## Hepatocyte growth factor-regulated tyrosine kinase substrate (HGS), Gallus gallus

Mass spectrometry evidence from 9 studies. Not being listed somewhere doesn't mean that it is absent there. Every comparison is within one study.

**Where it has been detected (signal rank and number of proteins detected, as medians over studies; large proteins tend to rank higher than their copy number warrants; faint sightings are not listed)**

• brain | #1100 of 6300 (1 study)
• chondrogenic micromass culture | #1300 of 5900 (1 study)
• bursa of Fabricius (Gallus gallus with Reticuloendotheliosis virus) | #1200 of 5600 (1 study)
• liver | #2100 of 5300 (1 study)
• embryonic fibroblasts | #1600 of 2300 (1 study)
• midbrain | #2500 of 5800 (1 study)
• DT40 cells | #2500 of 5100 (2 studies, 2400 to 2500)

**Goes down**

• day 6 vs day 1 of chondrogenic culture — chondrogenic micromass cultures from chicken embryonic limb bud chondroprogenitor cells — 1.8-fold (n=3)

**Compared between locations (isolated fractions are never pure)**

• migrasomes (trypsin) vs cell body — Gallus gallus embryo cells — 1.3-fold lower (n=2)